Title: P0702B09.41-2 Os01g0807900 protein in Oryza sativa [Q5VR53]

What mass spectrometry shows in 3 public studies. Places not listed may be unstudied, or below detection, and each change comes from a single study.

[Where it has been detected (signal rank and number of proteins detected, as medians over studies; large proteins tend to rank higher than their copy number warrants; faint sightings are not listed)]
- seedling | no. 2300 of 4200 (1 study)
- leaf | no. 3800 of 10000 (1 study)
- shoot (Oryza sativa with Rhizoctonia solani) | no. 2600 of 4300 (1 study)
- shoot | no. 2700 of 4300 (1 study)